## PF3D7_1012500 (Phosphoglucomutase, putative), Plasmodium falciparum

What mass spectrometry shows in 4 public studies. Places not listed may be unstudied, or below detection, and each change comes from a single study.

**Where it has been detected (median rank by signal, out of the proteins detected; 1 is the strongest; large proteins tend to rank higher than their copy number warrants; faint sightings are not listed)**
stage V gametocytes [#180 of 2300 (1 study)]
cultured cells [#830 of 3800 (2 studies, 770 to 890)]
asexual blood stage (Plasmodium falciparum with Homo sapiens) [#1100 of 5900 (1 study)]